Brain phosphoproteome of K3 tauopathy mice versus wild-type mice

K3 mice carry a human tau transgene (1N4R isoform with the K369I mutation) and develop tau pathology with hyperphosphorylated tau. Phosphopeptides were enriched from brain hemispheres of vehicle-treated K3 and wild-type mice, labelled with isobaric tags and compared.

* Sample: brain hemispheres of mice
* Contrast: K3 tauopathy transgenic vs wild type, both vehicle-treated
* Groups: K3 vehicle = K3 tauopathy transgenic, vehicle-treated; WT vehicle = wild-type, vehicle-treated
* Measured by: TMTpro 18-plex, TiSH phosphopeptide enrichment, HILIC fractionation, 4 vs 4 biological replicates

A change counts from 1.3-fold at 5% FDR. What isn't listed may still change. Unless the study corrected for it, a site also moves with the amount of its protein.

Of 10318 phosphorylation sites compared, 48 were higher and 10 lower in “K3 vehicle” than in “WT vehicle”.

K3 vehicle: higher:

| symbol | residue | protein id | name | fold | consistent replicates | q |
| --- | --- | --- | --- | --- | --- | --- |
| Mapt | S487 | P10637 | Microtubule-associated protein | 5.1x | 4/4 | 3e-07 |
| Mapt | T509 | P10637 | Microtubule-associated protein | 4.1x | 4/4 | 3e-07 |
| Mapt | S708 | P10637 | Microtubule-associated protein | 4x | 4/4 | 9e-07 |
| Mapt | S705 | P10637 | Microtubule-associated protein | 3.6x | 4/4 | 6e-07 |
| Mapt | T504 | P10637 | Microtubule-associated protein | 3.6x | 4/4 | 4e-07 |
| Mapt | S704 | P10637 | Microtubule-associated protein | 3.5x | 4/4 | 5e-07 |
| Mapt | S554 | P10637 | Microtubule-associated protein | 3.4x | 4/4 | 0.001 |
| Mapt | S701 | P10637 | Microtubule-associated protein | 3.3x | 4/4 | 5e-07 |
| Mapt | S490 | P10637 | Microtubule-associated protein | 3.3x | 4/4 | 2e-06 |
| Mapt | S692 | P10637 | Microtubule-associated protein | 3.3x | 4/4 | 3e-07 |
| Mapt | S494 | P10637 | Microtubule-associated protein | 3.2x | 4/4 | 2e-06 |
| Mapt | T523 | P10637 | Microtubule-associated protein | 3.1x | 4/4 | 3e-07 |
| Mapt | S491 | P10637 | Microtubule-associated protein | 2.9x | 4/4 | 5e-06 |
| Mapt | S688 | P10637 | Microtubule-associated protein | 2.8x | 4/4 | 3e-07 |
| Mapt | S696 | P10637 | Microtubule-associated protein | 2.7x | 4/4 | 1e-06 |
| Mapt | S506 | P10637 | Microtubule-associated protein | 2.7x | 4/4 | 7e-05 |
| Mapt | T695 | P10637 | Microtubule-associated protein | 2.6x | 4/4 | 1e-06 |
| Mapt | T497 | P10637 | Microtubule-associated protein | 2.5x | 4/4 | 1e-06 |
| Mapt | Y686 | P10637 | Microtubule-associated protein | 2.2x | 4/4 | 3e-06 |
| Dpysl2 | S570 | O08553 | Dihydropyrimidinase-related protein 2 | 1.8x | 4/4 | 0.03 |
| Mapt | S597 | P10637 | Microtubule-associated protein | 1.8x | 4/4 | 0.02 |
| Tuba1a | T225 | P68369 | Tubulin alpha-1A chain | 1.8x | 4/4 | 0.007 |
| Canx | S56 | P35564 | Calnexin | 1.7x | 4/4 | 0.02 |
| Dpysl3 | T514 | Q62188 | Dihydropyrimidinase-related protein 3 | 1.7x | 4/4 | 0.0007 |
| Mapt | S483 | P10637 | Microtubule-associated protein | 1.7x | 4/4 | 0.03 |
| Mapk8ip3 | T764 | J3QNR6 | C-Jun-amino-terminal kinase-interacting protein 3 | 1.7x | 4/4 | 0.02 |
| Tubb4b | S339 | P68372 | Tubulin beta-4B chain | 1.6x | 4/4 | 0.003 |
| Adam22 | S806 | Q9R1V6 | Disintegrin and metalloproteinase domain-containing protein 22 | 1.6x | 4/4 | 0.007 |
| Dlgap3 | S429 | Q6PFD5 | Disks large-associated protein 3 | 1.5x | 4/4 | 0.03 |
| Crmp1 | T509 | P97427 | Dihydropyrimidinase-related protein 1 | 1.5x | 4/4 | 0.002 |
| Dpysl3 | T524 | Q62188 | Dihydropyrimidinase-related protein 3 | 1.5x | 4/4 | 0.05 |
| Tubb2a | S35 | Q7TMM9 | Tubulin beta-2A chain | 1.5x | 4/4 | 0.008 |
| Tns1 | S1468 | E9Q0S6 | Tensin-1 | 1.5x | 4/4 | 0.05 |
| Tuba1a | T223 | P68369 | Tubulin alpha-1A chain | 1.5x | 4/4 | 0.03 |
| Lsp1 | S243 | P19973 | Lymphocyte-specific protein 1 | 1.5x | 4/4 | 0.02 |
| Tmx1 | S263 | Q8VBT0 | Thioredoxin-related transmembrane protein 1 | 1.4x | 4/4 | 0.03 |
| Crmp1 | S8 | P97427 | Dihydropyrimidinase-related protein 1 | 1.4x | 4/4 | 0.002 |
| Dpysl3 | T507 | Q62188 | Dihydropyrimidinase-related protein 3 | 1.4x | 4/4 | 0.001 |
| Dpysl3 | T509 | Q62188 | Dihydropyrimidinase-related protein 3 | 1.4x | 4/4 | 0.008 |
| Dpysl3 | S539 | Q62188 | Dihydropyrimidinase-related protein 3 | 1.4x | 4/4 | 0.03 |
| Dnajb6 | T194 | O54946 | DnaJ homolog subfamily B member 6 | 1.4x | 4/4 | 0.03 |
| R3hdm1 | S394 | E9Q9Q2 | R3H domain containing 1 | 1.4x | 4/4 | 0.05 |
| Klc2 | S575 | O88448 | Kinesin light chain 2 | 1.4x | 4/4 | 0.04 |
| Tuba1a | Y357 | P68369 | Tubulin alpha-1A chain | 1.4x | 4/4 | 0.03 |
| Dpysl3 | S536 | Q62188 | Dihydropyrimidinase-related protein 3 | 1.3x | 4/4 | 0.02 |
| Trim75 | T314 | Q3UWZ0 | Tripartite motif-containing protein 75 | 1.3x | 4/4 | 0.02 |
| Nherf1 | S273 | P70441 | Na(+)/H(+) exchange regulatory cofactor NHE-RF1 | 1.3x | 4/4 | 0.007 |
| Dpysl2 | S288 | O08553 | Dihydropyrimidinase-related protein 2 | 1.3x | 4/4 | 0.03 |

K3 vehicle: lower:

| gene | site | accession | protein name | fold | consistent replicates | q |
| --- | --- | --- | --- | --- | --- | --- |
| Htatsf1 | S621 | Q8BGC0 | 17S U2 SnRNP complex component HTATSF1 | 2.1x | 4/4 | 0.03 |
| Add2 | S608 | Q9QYB8 | Beta-adducin | 2x | 4/4 | 0.04 |
| Plcb1 | S982 | Q9Z1B3 | 1-phosphatidylinositol 4,5-bisphosphate phosphodiesterase beta-1 | 1.9x | 4/4 | 0.0003 |
| Plcb1 | S1200 | Q9Z1B3 | 1-phosphatidylinositol 4,5-bisphosphate phosphodiesterase beta-1 | 1.9x | 4/4 | 0.001 |
| Plcb1 | S477 | Q9Z1B3 | 1-phosphatidylinositol 4,5-bisphosphate phosphodiesterase beta-1 | 1.7x | 4/4 | 0.009 |
| Plcb1 | S582 | Q9Z1B3 | 1-phosphatidylinositol 4,5-bisphosphate phosphodiesterase beta-1 | 1.7x | 4/4 | 0.0007 |
| Nefh | S661 | P19246 | Neurofilament heavy polypeptide | 1.6x | 4/4 | 0.02 |
| Nefm | S723 | P08553 | Neurofilament medium polypeptide | 1.4x | 4/4 | 0.04 |
| Bcan | S587 | Q61361 | Brevican core protein | 1.3x | 4/4 | 0.05 |
| Dst | S4680 | Q91ZU6 | Dystonin | 1.3x | 4/4 | 0.05 |

Tau sites dominate the increases. They are numbered on the long mouse isoform and partly come from the human transgene. Because total tau is itself several-fold higher in these brains, higher phosphosite signals do not necessarily mean more phosphorylation per tau molecule. Among decreases, several phospholipase C beta-1 sites and sites on the neurofilament heavy and medium chains are lower in the transgenic brain.